**Homo sapiens Protein-ribulosamine 3-kinase (B2RD19)**

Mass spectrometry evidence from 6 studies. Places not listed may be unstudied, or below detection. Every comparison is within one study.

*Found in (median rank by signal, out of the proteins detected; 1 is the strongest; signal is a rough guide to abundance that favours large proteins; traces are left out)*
• T24 cells  no. 2000 of 5700 (1 study)
• coronary artery smooth muscle cells  no. 2000 of 4000 (1 study)
• gingival fibroblasts (Homo sapiens with Human alphaherpesvirus 1)  no. 2900 of 5200 (1 study)
• AML cells  no. 3200 of 5700 (1 study)
• THP-1 cells  no. 3300 of 4800 (1 study)

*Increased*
• day 20 of HC3X differentiation vs day 0 undifferentiated, in human induced pluripotent stem cells undergoing hepatogenic differentiation: 4× (n=4)